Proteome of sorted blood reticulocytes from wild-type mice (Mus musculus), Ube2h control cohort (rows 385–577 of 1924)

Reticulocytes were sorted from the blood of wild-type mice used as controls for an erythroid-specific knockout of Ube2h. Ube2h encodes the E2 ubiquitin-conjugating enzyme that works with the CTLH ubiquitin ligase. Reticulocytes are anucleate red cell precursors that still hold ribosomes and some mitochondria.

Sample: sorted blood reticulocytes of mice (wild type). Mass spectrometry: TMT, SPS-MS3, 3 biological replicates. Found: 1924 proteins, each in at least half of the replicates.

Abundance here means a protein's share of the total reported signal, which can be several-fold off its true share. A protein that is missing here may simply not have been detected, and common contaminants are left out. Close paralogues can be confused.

385. Hagh | 0.071%
386. Psmd11 | 0.071%
387. Cdc37 | 0.07%
388. Pfkm | 0.07%
389. Cnbp | 0.07%
390. Actr2 | 0.07%
391. Psma3 | 0.07%
392. Ogfr | 0.069%
393. Akr1a1 | 0.069%
394. Ahsa1 | 0.069%
395. Ampd3 | 0.069%
396. Dcun1d1 | 0.068%
397. Ap3b1 | 0.068%
398. Fabp5 | 0.068%
399. Arhgdia | 0.067%
400. Ppa1 | 0.067%
401. Ptpa | 0.067%
402. Gnai2 | 0.066%
403. Nap1l4 | 0.066%
404. Tagln2 | 0.066%
405. Nudc | 0.066%
406. Rdx | 0.066%
407. Ywhaz | 0.066%
408. Necap2 | 0.066%
409. Plaa | 0.066%
410. Uba7 | 0.066%
411. Acsl1 | 0.065%
412. Atp6v1b2 | 0.065%
413. Acp1 | 0.065%
414. Ubac1 | 0.065%
415. Eef1e1 | 0.065%
416. Gpi | 0.065%
417. Slfn14 | 0.065%
418. Alb | 0.065%
419. Srp72 | 0.065%
420. Ecpas | 0.065%
421. Impa1 | 0.065%
422. Wars1 | 0.064%
423. Pdap1 | 0.064%
424. Chmp1b2 | 0.064%
425. Cycs | 0.064%
426. Dhrs11 | 0.064%
427. Gars1 | 0.064%
428. Tpm3-rs7 | 0.064%
429. Chmp3 | 0.064%
430. Hint1 | 0.064%
431. Usp25 | 0.064%
432. Sgta | 0.064%
433. Ndufa7 | 0.063%
434. Ipo9 | 0.063%
435. Rab7a | 0.063%
436. Snx5 | 0.063%
437. Snx2 | 0.063%
438. Cpne1 | 0.062%
439. Thop1 | 0.062%
440. Smap1 | 0.062%
441. Uchl5 | 0.062%
442. Ppp2cb | 0.062%
443. Picalm | 0.062%
444. Ppp2r1b | 0.061%
445. Ap2b1 | 0.061%
446. Fkbp4 | 0.061%
447. Ncapg | 0.061%
448. Rpl8 | 0.061%
449. Nqo1 | 0.061%
450. Ruvbl1 | 0.061%
451. Ctps1 | 0.061%
452. Dnajb2 | 0.06%
453. Mapre1 | 0.06%
454. Atp6v1e1 | 0.06%
455. Cyb5r3 | 0.06%
456. Psme3 | 0.06%
457. Phb1 | 0.06%
458. Ogdh | 0.06%
459. Sdha | 0.059%
460. Dnaja4 | 0.059%
461. Rad23a | 0.059%
462. Rsad2 | 0.059%
463. Carhsp1 | 0.059%
464. Ncapd2 | 0.059%
465. Hadhb | 0.059%
466. Msn | 0.059%
467. Tbcel | 0.059%
468. Pck2 | 0.059%
469. Tars3 | 0.058%
470. Tomm70 | 0.058%
471. G3bp1 | 0.058%
472. Uqcrc1 | 0.057%
473. Cse1l | 0.056%
474. Grb2 | 0.056%
475. Prxl2a | 0.056%
476. Diaph1 | 0.056%
477. Rpia | 0.056%
478. Rplp2 | 0.056%
479. Lrrc47 | 0.056%
480. Arf3 | 0.056%
481. Tbca | 0.056%
482. Eif3h | 0.056%
483. Septin7 | 0.056%
484. Rps13 | 0.056%
485. Crip2 | 0.055%
486. Ywhag | 0.055%
487. Plaat3 | 0.055%
488. Slc43a1 | 0.055%
489. Gm20431 | 0.055%
490. Gm9774 | 0.055%
491. Erp29 | 0.054%
492. Hnrnpr | 0.054%
493. Cd47 | 0.054%
494. Rad23b | 0.054%
495. Casp6 | 0.054%
496. Mkrn1 | 0.053%
497. Agfg2 | 0.053%
498. Ddx19b | 0.053%
499. Psma7 | 0.053%
500. Gnpda1 | 0.053%
501. Rps26 | 0.053%
502. Rbm3 | 0.053%
503. Cnot1 | 0.052%
504. Mtap | 0.052%
505. Atxn2l | 0.052%
506. Rpl37 | 0.052%
507. Mad2l1 | 0.052%
508. Psme1 | 0.052%
509. Bag2 | 0.052%
510. Nrd1 | 0.052%
511. Sri | 0.052%
512. H4c1 | 0.052%
513. Srp54 | 0.051%
514. Ccdc6 | 0.051%
515. Atl2 | 0.051%
516. Ipo7 | 0.05%
517. Sec14l2 | 0.05%
518. Usp7 | 0.05%
519. Sh3bgrl | 0.05%
520. Nsfl1c | 0.05%
521. Snap23 | 0.05%
522. Eif4e | 0.05%
523. Etfb | 0.05%
524. Bag6 | 0.05%
525. Ranbp1 | 0.05%
526. Farsa | 0.05%
527. Syncrip | 0.049%
528. Ppib | 0.049%
529. Eea1 | 0.049%
530. Etfa | 0.049%
531. Wdr26 | 0.049%
532. Gpcpd1 | 0.049%
533. Tpm1 | 0.049%
534. Gbp7 | 0.049%
535. Cul4a | 0.049%
536. Rps28 | 0.049%
537. Synj1 | 0.048%
538. Aldh16a1 | 0.048%
539. Dnajc5 | 0.048%
540. Huwe1 | 0.048%
541. Rpl36a | 0.048%
542. Eif3m | 0.048%
543. Pgam1 | 0.048%
544. Eif2b4 | 0.048%
545. Rab11b | 0.048%
546. Eif4g3 | 0.048%
547. Calm3 | 0.047%
548. Ptpn6 | 0.047%
549. Psmc5 | 0.047%
550. Ptpn11 | 0.047%
551. Edc4 | 0.047%
552. Grhpr | 0.047%
553. Vbp1 | 0.047%
554. Carm1 | 0.047%
555. Abcg2 | 0.047%
556. Gpx4 | 0.047%
557. Rhd | 0.047%
558. Asrgl1 | 0.047%
559. Clint1 | 0.046%
560. Impdh2 | 0.046%
561. Arfgap1 | 0.046%
562. Csl | 0.046%
563. Bag1 | 0.046%
564. Sord | 0.046%
565. Psmd5 | 0.046%
566. Csnk1a1 | 0.046%
567. Atp5po | 0.046%
568. Prmt8 | 0.046%
569. Cs | 0.045%
570. Tpm3 | 0.045%
571. Atp5pb | 0.045%
572. Rps14 | 0.045%
573. Slc25a4 | 0.045%
574. Ghitm | 0.045%
575. Wdr1 | 0.045%
576. Atp5pd | 0.044%
577. Rab1a | 0.044%